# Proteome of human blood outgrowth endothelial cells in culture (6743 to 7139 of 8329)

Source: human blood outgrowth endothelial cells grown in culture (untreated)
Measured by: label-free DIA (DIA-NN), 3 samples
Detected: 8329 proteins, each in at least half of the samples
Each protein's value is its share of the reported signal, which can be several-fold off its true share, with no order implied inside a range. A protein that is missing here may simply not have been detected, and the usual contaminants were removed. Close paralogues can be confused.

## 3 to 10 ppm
Target of Nesh-SH3 (ABI3BP); Acyl-CoA dehydrogenase family member 11 (ACAD11); Peroxisomal acyl-coenzyme A oxidase 2 (ACOX2); Actin maturation protease (ACTMAP); Disintegrin and metalloproteinase domain-containing protein 23 (ADAM23); AFG1-like ATPase (AFG1L); Ferroptosis suppressor protein 1 (AIFM2); AFG2-interacting ribosome maturation factor (AIRIM).
UDP-N-acetylglucosamine transferase subunit ALG14 (ALG14); Nucleic acid dioxygenase ALKBH1 (ALKBH1); Alpha-ketoglutarate-dependent dioxygenase alkB homolog 3 (ALKBH3); Alpha-ketoglutarate-dependent dioxygenase alkB homolog 7, mitochondrial (ALKBH7); Activating molecule in BECN1-regulated autophagy protein 1 (AMBRA1); AMMECR1-like protein (AMMECR1L); AP-4 complex subunit epsilon-1 (AP4E1); DNA dC->dU-editing enzyme APOBEC-3F (APOBEC3F).
Rho guanine nucleotide exchange factor 37 (ARHGEF37); AT-rich interactive domain-containing protein 2 (ARID2); ADP-ribosylation factor-like protein 5A (ARL5A); Ankyrin repeat and SOCS box protein 3 (ASB3); Putative Polycomb group protein ASXL2 (ASXL2); Probable phospholipid-transporting ATPase IIB (ATP9B); Protein PTHB1 (BBS9); Bcl-2-like protein 2 (BCL2L2).
Bromodomain-containing protein 2 (BRD2); Complement C1q tumor necrosis factor-related protein 3 (C1QTNF3); Mitochondrial protein C2orf69 (C2orf69); Uncharacterized protein C3orf38 (C3orf38); UPF0415 protein C7orf25 (C7orf25); Carbonic anhydrase 2 (CA2); Voltage-dependent L-type calcium channel subunit beta-3 (CACNB3); Calcium-dependent secretion activator 2 (CADPS2).
Protein CBFA2T2 (CBFA2T2); Coiled-coil domain-containing protein 106 (CCDC106); Coiled-coil domain-containing protein 12 (CCDC12); Thyroid transcription factor 1-associated protein 26 (CCDC59); Coiled-coil domain-containing protein 97 (CCDC97); Codanin-1 (CDAN1); Cyclin-dependent kinase 10 (CDK10); Cyclin-dependent kinase inhibitor 1B (CDKN1B).
Centrosomal protein of 131 kDa (CEP131); Centrosome-associated protein CEP250 (CEP250); Centrosomal protein 43 (CEP43); Centrosomal protein of 68 kDa (CEP68); CASP8 and FADD-like apoptosis regulator (CFLAR); Serine/threonine-protein kinase Chk2 (CHEK2); Calcium and integrin-binding protein 1 (CIB1); Citron Rho-interacting kinase (CIT).
Creatine kinase B-type (CKB); Cap-specific mRNA (nucleoside-2'-O-)-methyltransferase 2 (CMTR2); Atypical kinase COQ8B, mitochondrial (COQ8B); Cystathionine gamma-lyase (CTH); CUE domain-containing protein 1 (CUEDC1); Dachshund homolog 1 (DACH1); DCN1-like protein 4 (DCUN1D4); Protein DEPP1 (DEPP1).
Microprocessor complex subunit DGCR8 (DGCR8); Diacylglycerol kinase eta (DGKH); Deoxyguanosine kinase, mitochondrial (DGUOK); Distal membrane-arm assembly complex protein 2 (DMAC2); Dystrophin (DMD); Protein kintoun (DNAAF2); Dynein axonemal assembly factor 9 (DNAAF9); DnaJ homolog subfamily A member 4 (DNAJA4).
DnaJ homolog subfamily C member 14 (DNAJC14); 2-(3-amino-3-carboxypropyl)histidine synthase subunit 2 (DPH2); Probable C-mannosyltransferase DPY19L4 (DPY19L4); Dihydropyrimidine dehydrogenase [NADP(+)] (DPYD); EEF1A lysine methyltransferase 1 (EEF1AKMT1); Eukaryotic translation initiation factor 4E type 3 (EIF4E3); ETS-related transcription factor Elf-1 (ELF1); ETS domain-containing protein Elk-3 (ELK3).
Histone acetyltransferase p300 (EP300); Band 4.1-like protein 4A (EPB41L4A); Mammalian ependymin-related protein 1 (EPDR1); EVI5-like protein (EVI5L); Protein FAM83G (FAM83G); FAST kinase domain-containing protein 1, mitochondrial (FASTKD1); F-box/LRR-repeat protein 15 (FBXL15); F-box/WD repeat-containing protein 11 (FBXW11).
Ferry endosomal RAB5 effector complex subunit 3 (FERRY3); Bis(5'-adenosyl)-triphosphatase (FHIT); GRB2-associated-binding protein 2 (GAB2); G patch domain-containing protein 2 (GPATCH2); G-protein coupled receptor 176 (GPR176); HAUS augmin-like complex subunit 1 (HAUS1); Histone deacetylase 8 (HDAC8); Biotin--protein ligase (HLCS).
BLOC-2 complex member HPS3 (HPS3); Islet cell autoantigen 1 (ICA1); Interferon-induced protein with tetratricopeptide repeats 2 (IFIT2); Interferon gamma receptor 1 (IFNGR1); Intraflagellar transport protein 20 homolog (IFT20); Intraflagellar transport protein 74 homolog (IFT74); Intraflagellar transport protein 81 homolog (IFT81); Insulin-like growth factor-binding protein 3 (IGFBP3).
Protein ILRUN (ILRUN); Inhibin beta A chain (INHBA); Protein Jade-3 (JADE3); BTB/POZ domain-containing protein KCTD17 (KCTD17); Uncharacterized protein KIAA0930 (KIAA0930); Kelch domain-containing protein 3 (KLHDC3); Laminin subunit alpha-2 (LAMA2); Laminin subunit beta-3 (LAMB3).
Lipoyl synthase, mitochondrial (LIAS); Limb region 1 protein homolog (LMBR1); Leucine-rich repeat protein 1 (LRR1); Lymphocyte antigen 96 (LY96); Mitogen-activated protein kinase kinase kinase kinase 3 (MAP4K3); E3 ubiquitin-protein ligase MARCHF6 (MARCHF6); Microtubule-associated serine/threonine-protein kinase 3 (MAST3); Mediator of RNA polymerase II transcription subunit 19 (MED19).
Mediator of RNA polymerase II transcription subunit 9 (MED9); tRNA N(3)-cytidine methyltransferase METTL2B (METTL2B/METTL2A); rRNA N(6)-adenosine-methyltransferase METTL5 (METTL5); Major facilitator superfamily domain-containing protein 3 (MFSD3); MAX gene-associated protein (MGA); Alpha-1,3-mannosyl-glycoprotein 4-beta-N-acetylglucosaminyltransferase A (MGAT4A); E3 ubiquitin-protein ligase MIB1 (MIB1); Ubiquitin carboxyl-terminal hydrolase MINDY-1 (MINDY1).
Mitochondrial fission regulator 1 (MTFR1); Methenyltetrahydrofolate synthase domain-containing protein (MTHFSD); Maturin (MTURN); N-acylneuraminate-9-phosphatase (NANP); Next to BRCA1 gene 1 protein (NBR1); Nuclear receptor coactivator 4 (NCOA4); Nuclear envelope integral membrane protein 1 (NEMP1); Transcriptional repressor NF-X1 (NFX1).
NF-kappa-B-activating protein (NKAP); Neurogenic locus notch homolog protein 2 (NOTCH2); Nuclear receptor 2C2-associated protein (NR2C2AP); Protein FAN (NSMAF); Non-structural maintenance of chromosomes element 3 homolog (NSMCE3); Non-structural maintenance of chromosomes element 4 homolog A (NSMCE4A); Outer dense fiber protein 2 (ODF2); Calcium release-activated calcium channel protein 1 (ORAI1).
Origin recognition complex subunit 2 (ORC2); Origin recognition complex subunit 4 (ORC4); Platelet-activating factor acetylhydrolase 2, cytoplasmic (PAFAH2); PAN2-PAN3 deadenylation complex catalytic subunit PAN2 (PAN2); PAN2-PAN3 deadenylation complex subunit PAN3 (PAN3); Protein mono-ADP-ribosyltransferase PARP10 (PARP10); Protocadherin gamma-C3 (PCDHGC3); Pecanex-like protein 3 (PCNX3).
cGMP-inhibited 3',5'-cyclic phosphodiesterase 3A (PDE3A); All trans-polyprenyl-diphosphate synthase PDSS2 (PDSS2); Phosphoglycerate kinase 2 (PGK2); Phosphorylase b kinase regulatory subunit alpha, skeletal muscle isoform (PHKA1); Phosphatidylinositol 4,5-bisphosphate 3-kinase catalytic subunit gamma isoform (PIK3CG); Phosphoinositide-3-kinase-interacting protein 1 (PIK3IP1); E3 ubiquitin-protein ligase Praja-1 (PJA1); Phospholipase A1 member A (PLA1A).
Plexin-A1 (PLXNA1); Mismatch repair endonuclease PMS2 (PMS2); Paraneoplastic antigen Ma2 (PNMA2); Pogo transposable element with KRAB domain (POGK); DNA polymerase epsilon subunit 4 (POLE4); DNA-directed RNA polymerase III subunit RPC10 (POLR3K); Protein O-mannosyl-transferase 2 (POMT2); Protein kinase C epsilon type (PRKCE).
Protein PRR14L (PRR14L); Protein prenyltransferase alpha subunit repeat-containing protein 1 (PTAR1); Prostaglandin reductase 2 (PTGR2); Receptor-type tyrosine-protein phosphatase eta (PTPRJ); R3H domain-containing protein 1 (R3HDM1); Rab-like protein 2A (RABL2A/RABL2B); Cell cycle checkpoint protein RAD1 (RAD1); RNA-binding motif protein, X-linked 2 (RBMX2).
Recombining binding protein suppressor of hairless (RBPJ); Retinol dehydrogenase 10 (RDH10); Transcription factor RelB (RELB); Arginine-glutamic acid dipeptide repeats protein (RERE); DNA-binding protein RFX2 (RFX2); Ral guanine nucleotide dissociation stimulator-like 1 (RGL1); Regulator of G-protein signaling 20 (RGS20); Telomere-associated protein RIF1 (RIF1).
Zinc finger protein Rlf (RLF); X-linked retinitis pigmentosa GTPase regulator (RPGR); Serine/Arginine-related protein 53 (RSRC1); Retinoic acid receptor RXR-beta (RXRB); Store-operated calcium entry-associated regulatory factor (SARAF); Protein salvador homolog 1 (SAV1); Semaphorin-4C (SEMA4C); Semaphorin-4D (SEMA4D).
Sentrin-specific protease 6 (SENP6); O-phosphoseryl-tRNA(Sec) selenium transferase (SEPSECS); Histone-lysine N-methyltransferase SETMAR (SETMAR); SH3 domain-binding protein 5 (SH3BP5); Kidney mitochondrial carrier protein 1 (SLC25A30); Adenosine 3'-phospho 5'-phosphosulfate transporter 2 (SLC35B3); Sodium-coupled neutral amino acid symporter 1 (SLC38A1); Zinc transporter ZIP3 (SLC39A3).
Solute carrier family 66 member 2 (SLC66A2); Sodium/hydrogen exchanger 7 (SLC9A7); Structural maintenance of chromosomes protein 5 (SMC5); Structural maintenance of chromosomes protein 6 (SMC6); Telomerase-binding protein EST1A (SMG6); Small integral membrane protein 8 (SMIM8); Sorting nexin-30 (SNX30); Sp110 nuclear body protein (SP110).
Nuclear body protein SP140-like protein (SP140L); Spondin-1 (SPON1); Protein sprouty homolog 4 (SPRY4); Serine/threonine/tyrosine-interacting protein (STYX); Polycomb protein SUZ12 (SUZ12); Transcription initiation factor TFIID subunit 12 (TAF12); Transcription initiation factor TFIID subunit 6 (TAF6); tRNA (guanosine(18)-2'-O)-methyltransferase TARBP1 (TARBP1).
Threonine aspartase 1 (TASP1); Transcobalamin-2 (TCN2); Tyrosyl-DNA phosphodiesterase 2 (TDP2); Trimethylguanosine synthase (TGS1); Complex I assembly factor TIMMDC1, mitochondrial (TIMMDC1); Toll-like receptor 4 (TLR4); Transmembrane and coiled-coil domains protein 1 (TMCC1); Transmembrane and coiled-coil domain-containing protein 4 (TMCO4).
Transmembrane protein 185B (TMEM185B); Tumor necrosis factor ligand superfamily member 10 (TNFSF10); Trinucleotide repeat-containing gene 6A protein (TNRC6A); Trinucleotide repeat-containing gene 6C protein (TNRC6C); DNA topoisomerase 2-alpha (TOP2A); Targeting protein for Xklp2 (TPX2); TNF receptor-associated factor 1 (TRAF1); Trafficking protein particle complex subunit 6A (TRAPPC6A).
Hamartin (TSC1); Alpha-tocopherol transfer protein-like (TTPAL); Thymidine phosphorylase (TYMP); Uracil phosphoribosyltransferase homolog (UPRT); Upstream stimulatory factor 1 (USF1); Ubiquitin carboxyl-terminal hydrolase 20 (USP20); Serine/threonine-protein kinase VRK3 (VRK3); WD repeat and HMG-box DNA-binding protein 1 (WDHD1).
WD repeat-containing protein 19 (WDR19); Integrator complex assembly factor WDR73 (WDR73); Serine/threonine-protein kinase WNK4 (WNK4); NEDD4-like E3 ubiquitin-protein ligase WWP1 (WWP1); DNA repair protein complementing XP-A cells (XPA); YY1-associated factor 2 (YAF2); Ubiquitin thioesterase OTU1 (YOD1); Protein yippee-like 5 (YPEL5).
Zinc finger MYM-type protein 2 (ZMYM2); Zinc-regulated GTPase metalloprotein activator 1F (ZNG1F/ZNG1A); Zinc finger HIT domain-containing protein 3 (ZNHIT3).

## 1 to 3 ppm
Actin-related protein 3B (ACTR3B); Actin-related protein 5 (ACTR5); Succinate-semialdehyde dehydrogenase, mitochondrial (ALDH5A1); Dol-P-Glc:Glc(2)Man(9)GlcNAc(2)-PP-Dol alpha-1,2-glucosyltransferase (ALG10/ALG10B); Alpha-protein kinase 3 (ALPK3); Rho GTPase-activating protein 25 (ARHGAP25); Rho GTPase-activating protein 45 (ARHGAP45); Ataxin-1 (ATXN1); Ataxin-1-like (ATXN1L); BAR/IMD domain-containing adapter protein 2-like 2 (BAIAP2L2); B-cell CLL/lymphoma 7 protein family member B (BCL7B); Bromodomain and PHD finger-containing protein 3 (BRPF3); BTB/POZ domain-containing protein 10 (BTBD10); BTB/POZ domain-containing protein 9 (BTBD9); 18S rRNA (guanine-N(7))-methyltransferase (BUD23); Carbonic anhydrase 13 (CA13); Calcium/calmodulin-dependent protein kinase type IV (CAMK4); Caspase recruitment domain-containing protein 10 (CARD10); Carnosine N-methyltransferase (CARNMT1); Coiled-coil domain-containing protein 40 (CCDC40); Cyclin-L1 (CCNL1); Mitochondrial tRNA methylthiotransferase CDK5RAP1 (CDK5RAP1); Histone H3-like centromeric protein A (CENPA); Centrosomal protein of 192 kDa (CEP192); E3 ubiquitin-protein ligase CHFR (CHFR); Cyclin-dependent kinases regulatory subunit 1 (CKS1B); Protein CLN8 (CLN8).
Collagen alpha-1(XI) chain (COL11A1); Cullin-9 (CUL9); Neuferricin (CYB5D2); DDB1- and CUL4-associated factor 11 (DCAF11); Discoidin domain-containing receptor 2 (DDR2); Differentially expressed in FDCP 8 homolog (DEF8); DENN domain-containing protein 5A (DENND5A); DmX-like protein 2 (DMXL2); Diphthine--ammonia ligase (DPH6); Ribonuclease 3 (DROSHA); Dermatan-sulfate epimerase (DSE); Segment polarity protein dishevelled homolog DVL-1 (DVL1); Exonuclease mut-7 homolog (EXD3); Exostosin-like 3 (EXTL3); Membrane protein FAM174A (FAM174A); Protein FAM3A (FAM3A); Protein FAM76B (FAM76B); FGFR1 oncogene partner 2 (FGFR1OP2); Forkhead box protein C2 (FOXC2); Forkhead box protein J3 (FOXJ3); Protein FRA10AC1 (FRA10AC1); GRB2-associated-binding protein 1 (GAB1); G patch domain-containing protein 4 (GPATCH4); GPN-loop GTPase 3 (GPN3); G protein pathway suppressor 2 (GPS2); Growth factor receptor-bound protein 14 (GRB14); General transcription factor IIH subunit 5 (GTF2H5).
5-taurinomethyluridine-[tRNA] synthase subunit GTPB3, mitochondrial (GTPBP3); HEAT repeat-containing protein 6 (HEATR6); BLOC-2 complex member HPS5 (HPS5); Heparanase (HPSE); Interleukin-13 receptor subunit alpha-1 (IL13RA1); Interleukin-1 receptor-associated kinase-like 2 (IRAK2); Interferon regulatory factor 9 (IRF9); Integrin alpha-4 (ITGA4); Voltage-gated potassium channel subunit beta-1 (KCNAB1); Lysine-specific demethylase 6A (KDM6A); Kinesin-like protein KIFC1 (KIFC1); Kelch-like protein 20 (KLHL20); Kinetochore-associated protein 1 (KNTC1); KICSTOR complex protein kaptin (KPTN); Serine/threonine-protein kinase LATS1 (LATS1); Leukocyte receptor cluster member 1 (LENG1); Prolow-density lipoprotein receptor-related protein 1 (LRP1); Tumor necrosis factor receptor superfamily member 3 (LTBR); Melanoma-associated antigen D4 (MAGED4); Dual specificity mitogen-activated protein kinase kinase 5 (MAP2K5); Mediator of RNA polymerase II transcription subunit 13-like (MED13L); Multiple epidermal growth factor-like domains protein 9 (MEGF9); 12S rRNA N(4)-cytidine methyltransferase METTL15 (METTL15); Mitoguardin 2 (MIGA2); MAP kinase-interacting serine/threonine-protein kinase 2 (MKNK2); Large ribosomal subunit protein mL52 (MRPL52); E3 ubiquitin-protein ligase MSL2 (MSL2).
Protein NATD1 (NATD1); Nuclear factor of activated T-cells, cytoplasmic 3 (NFATC3); NHS-like protein 3 (NHSL3); Noggin (NOG); NOP protein chaperone 1 (NOPCHAP1); Atrial natriuretic peptide receptor 2 (NPR2); Neurogranin (NRGN); Nucleotide triphosphate diphosphatase NUDT15 (NUDT15); NTF2-related export protein 1 (NXT1); Obscurin-like protein 1 (OBSL1); Protein OSCP1 (OSCP1); Protein mono-ADP-ribosyltransferase PARP16 (PARP16); Lymphokine-activated killer T-cell-originated protein kinase (PBK); Pre-B-cell leukemia transcription factor 2 (PBX2); 3',5'-cyclic-AMP phosphodiesterase 7B (PDE7B); Peroxisomal ATPase PEX6 (PEX6); Pleckstrin homology-like domain family A member 3 (PHLDA3); PIN2/TERF1-interacting telomerase inhibitor 1 (PINX1); Phospholipid phosphatase 1 (PLPP1); DNA polymerase delta subunit 3 (POLD3); DNA polymerase epsilon subunit 3 (POLE3); Serine/threonine-protein phosphatase 2A regulatory subunit B'' subunit alpha (PPP2R3A); cAMP-dependent protein kinase catalytic subunit PRKX (PRKX); N-acetyltaurine hydrolase (PTER); tRNA pseudouridine(38/39) synthase (PUS3); Pseudouridylate synthase PUS7L (PUS7L); Pygopus homolog 2 (PYGO2).
Rab-3A-interacting protein (RAB3IP); DNA-binding protein RFX5 (RFX5); RANBP2-like and GRIP domain-containing protein 1 (RGPD1/RGPD2); Rho-related BTB domain-containing protein 3 (RHOBTB3); Regulator of microtubule dynamics protein 2 (RMDN2); 2-5A-dependent ribonuclease (RNASEL); E3 ubiquitin-protein ligase RNF169 (RNF169); E3 ubiquitin-protein ligase RNF187 (RNF187); E3 ubiquitin-protein ligase RNF34 (RNF34); RNA-binding region-containing protein 3 (RNPC3); Sterol regulatory element-binding protein cleavage-activating protein (SCAP); Sphingosine-1-phosphate phosphatase 1 (SGPP1); Single Ig IL-1-related receptor (SIGIRR); Sodium-dependent phosphate transporter 1 (SLC20A1); Mitoferrin-2 (SLC25A28); Proton-coupled zinc antiporter SLC30A5 (SLC30A5); Solute carrier family 35 member E2B (SLC35E2B); E3 ubiquitin-protein ligase SMURF1 (SMURF1); Transcription factor SOX-17 (SOX17); Transcription factor SOX-4 (SOX4); Transcription factor Sp1 (SP1); Transcription factor Sp3 (SP3); Syncoilin (SYNC); Protein TANC2 (TANC2); Transcription factor E2-alpha (TCF3); Tectonic-1 (TCTN1); Mitochondrial import inner membrane translocase subunit Tim17-A (TIMM17A).
Talin-2 (TLN2); Transmembrane protein 120B (TMEM120B); Transmembrane protein 39B (TMEM39B); Transmembrane protein 94 (TMEM94); Protein O-mannosyl-transferase TMTC4 (TMTC4); TNF receptor-associated factor 3 (TRAF3); TPR and ankyrin repeat-containing protein 1 (TRANK1); tRNA (guanine(10)-N(2))-methyltransferase TRMT11 (TRMT11); Tubby-related protein 3 (TULP3); S-adenosyl-L-methionine-dependent tRNA 4-demethylwyosine synthase TYW1 (TYW1); Serine/threonine-protein kinase ULK1 (ULK1); Ubiquitin carboxyl-terminal hydrolase 33 (USP33); Vesicle-associated membrane protein 4 (VAMP4); Intermembrane lipid transfer protein VPS13B (VPS13B); Zinc finger CCHC domain-containing protein 2 (ZCCHC2); Palmitoyltransferase ZDHHC12 (ZDHHC12); Zinc finger protein 384 (ZNF384); Zinc finger protein 574 (ZNF574); E3 ubiquitin-protein ligase ZNRF2 (ZNRF2).